Title: Protein content of a clarified Saccharomyces cerevisiae BY4742 cell lysate (rows 1–212 of 4465)

Log-phase baker's yeast (strain BY4742, an S288C derivative) were broken open by cryomilling. The lysate was cleared of debris by two rounds of centrifugation, and the remaining supernatant was analysed as the total extract. This extract later served as the untreated reference in a study of which proteins survive drying and rehydration.

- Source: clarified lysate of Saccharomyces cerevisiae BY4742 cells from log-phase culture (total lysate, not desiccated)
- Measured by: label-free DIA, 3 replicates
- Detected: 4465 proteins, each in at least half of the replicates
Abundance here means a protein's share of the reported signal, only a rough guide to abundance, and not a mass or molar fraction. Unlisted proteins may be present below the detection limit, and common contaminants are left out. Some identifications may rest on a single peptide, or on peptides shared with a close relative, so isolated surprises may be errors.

1. TEF1 — 1.3%
2. TDH2 — 1.1%
3. ADH1 — 1.1%
4. FBA1 — 0.99%
5. SSB1 — 0.98%
6. YEF3 — 0.95%
7. SSA2 — 0.93%
8. CDC19 — 0.92%
9. RPS18A/RPS18B — 0.9%
10. PGK1 — 0.9%
11. HSP82 — 0.89%
12. RPL15A — 0.87%
13. PDC1 — 0.86%
14. RPL8A — 0.84%
15. RPL7A — 0.81%
16. RPL13B — 0.81%
17. RPL18A/RPL18B — 0.8%
18. RPS13 — 0.79%
19. RPL12A/RPL12B — 0.79%
20. RPS11A/RPS11B — 0.76%
21. GPM1 — 0.74%
22. RPS4A/RPS4B — 0.7%
23. RPS26A — 0.65%
24. RPL19A/RPL19B — 0.64%
25. RPL20A/RPL20B — 0.63%
26. ENO2 — 0.63%
27. RPS22A — 0.62%
28. RPL17A — 0.62%
29. RPS19A/RPS19B — 0.61%
30. RPL3 — 0.6%
31. RPS3 — 0.6%
32. RPP2A — 0.58%
33. RPL2A/RPL2B — 0.57%
34. RPS8A/RPS8B — 0.57%
35. RPS24A/RPS24B — 0.56%
36. RPL11A — 0.55%
37. ASC1 — 0.55%
38. TIF1 — 0.54%
39. TPI1 — 0.53%
40. RPS9A — 0.52%
41. RPS1A — 0.52%
42. EFT1 — 0.51%
43. RPL38 — 0.5%
44. ENO1 — 0.5%
45. RPP0 — 0.5%
46. RPL10 — 0.5%
47. ALD6 — 0.49%
48. RPS14A — 0.48%
49. PGI1 — 0.48%
50. PSA1 — 0.47%
51. RPL33A — 0.46%
52. RPS2 — 0.45%
53. RPS23A/RPS23B — 0.45%
54. RPS17A/RPS17B — 0.45%
55. RPL5 — 0.45%
56. GPP1 — 0.45%
57. RPL31A — 0.44%
58. RPL14A — 0.43%
59. RPL6A — 0.43%
60. RPL27A — 0.42%
61. RPS15 — 0.41%
62. RPL34B — 0.4%
63. RPS20 — 0.4%
64. SSE1 — 0.38%
65. RPS16A/RPS16B — 0.38%
66. RPL26A — 0.38%
67. RPS0A — 0.38%
68. RPL25 — 0.37%
69. ACT1 — 0.37%
70. RPL36A — 0.37%
71. RPL9A — 0.36%
72. SOD1 — 0.36%
73. RPS12 — 0.35%
74. RPL16B — 0.35%
75. CPR1 — 0.34%
76. RPL21A — 0.33%
77. RPP2B — 0.33%
78. RPL35A/RPL35B — 0.33%
79. GSP1 — 0.33%
80. RPP1A — 0.33%
81. RPL4A — 0.33%
82. RPS25B — 0.32%
83. RPS30A/RPS30B — 0.32%
84. RPL6B — 0.32%
85. RPS7B — 0.32%
86. SHM2 — 0.32%
87. RPS21A — 0.31%
88. RPL28 — 0.31%
89. HXK2 — 0.3%
90. TSA1 — 0.3%
91. FAS1 — 0.3%
92. BMH1 — 0.29%
93. ILV5 — 0.29%
94. RPS29A — 0.28%
95. RPS6A/RPS6B — 0.28%
96. RPL16A — 0.27%
97. TMA19 — 0.27%
98. RPL23A/RPL23B — 0.27%
99. TEF4 — 0.26%
100. SAH1 — 0.26%
101. RPL32 — 0.26%
102. ADK1 — 0.24%
103. EGD2 — 0.24%
104. RPS1B — 0.23%
105. CDS1 — 0.23%
106. URA2 — 0.23%
107. RPL1A/RPL1B — 0.23%
108. RPL22A — 0.22%
109. RPL30 — 0.22%
110. AHP1 — 0.22%
111. GUS1 — 0.21%
112. HSC82 — 0.21%
113. IPP1 — 0.21%
114. HSP60 — 0.21%
115. RPS5 — 0.21%
116. VMA2 — 0.21%
117. OLA1 — 0.2%
118. RPL43A/RPL43B — 0.2%
119. URA1 — 0.2%
120. RPS31 — 0.2%
121. RPL42A/RPL42B — 0.2%
122. ADO1 — 0.2%
123. ALA1 — 0.19%
124. RPS7A — 0.19%
125. FPR1 — 0.19%
126. RPL24A — 0.19%
127. RPP1B — 0.19%
128. GUA1 — 0.19%
129. MET6 — 0.18%
130. SSZ1 — 0.18%
131. MMF1 — 0.18%
132. SSC1 — 0.18%
133. BAT1 — 0.18%
134. TDH3 — 0.17%
135. SAM1 — 0.17%
136. TKL1 — 0.17%
137. SSB2 — 0.17%
138. CYS3 — 0.17%
139. RPL26B — 0.17%
140. KRS1 — 0.17%
141. PFK2 — 0.16%
142. FAS2 — 0.16%
143. ERG10 — 0.16%
144. CAM1 — 0.16%
145. DPS1 — 0.16%
146. CDC48 — 0.15%
147. SEC53 — 0.15%
148. PMI40 — 0.15%
149. CYS4 — 0.15%
150. VMA1 — 0.15%
151. RPL37A — 0.15%
152. OYE2 — 0.15%
153. TRR1 — 0.15%
154. ASN2 — 0.15%
155. GRS1 — 0.15%
156. RPL39 — 0.15%
157. YHB1 — 0.14%
158. DED1 — 0.14%
159. MBF1 — 0.14%
160. DUG1 — 0.14%
161. ERG13 — 0.14%
162. ERG20 — 0.14%
163. HOM6 — 0.14%
164. HOM2 — 0.14%
165. GDH3 — 0.14%
166. LEU1 — 0.14%
167. TAF2 — 0.14%
168. PFK1 — 0.13%
169. ILS1 — 0.13%
170. WTM1 — 0.13%
171. CDC60 — 0.13%
172. RPL37B — 0.13%
173. TRX2 — 0.13%
174. PAB1 — 0.13%
175. VAS1 — 0.13%
176. ARC1 — 0.13%
177. ZUO1 — 0.13%
178. ACC1 — 0.12%
179. YRA1 — 0.12%
180. HYP2 — 0.12%
181. LIA1 — 0.12%
182. GCD11 — 0.12%
183. PMA1 — 0.12%
184. ADE57 — 0.12%
185. UGP1 — 0.12%
186. YDR341C — 0.11%
187. PRO3 — 0.11%
188. KAP123 — 0.11%
189. RPL7B — 0.11%
190. IMD2 — 0.11%
191. RPL17B — 0.11%
192. THS1 — 0.11%
193. SMT3 — 0.11%
194. MES1 — 0.1%
195. TRP5 — 0.1%
196. RPL8B — 0.1%
197. GND1 — 0.1%
198. TIF35 — 0.1%
199. ADE6 — 0.1%
200. FRS1 — 0.1%
201. NOP1 — 0.1%
202. RPS29B — 0.099%
203. GLY1 — 0.098%
204. RPS28A — 0.098%
205. ARO3 — 0.097%
206. ARB1 — 0.097%
207. TIF5 — 0.095%
208. HSP10 — 0.095%
209. FUR1 — 0.094%
210. GLN1 — 0.094%
211. ADE3 — 0.093%
212. THR4 — 0.093%

Translation elongation factors, glycolytic enzymes (GAPDH, aldolase, pyruvate kinase, phosphoglycerate kinase) and ribosomal proteins dominate the most abundant rows, as expected for fermenting log-phase yeast. Because the extract was cleared at 16,000 x g, heavy particles and some membranes are under-represented, so this is not a complete whole-cell proteome. The methods describe a single culture and lysate, so the three replicates are likely repeats from one lysate rather than independent cultures.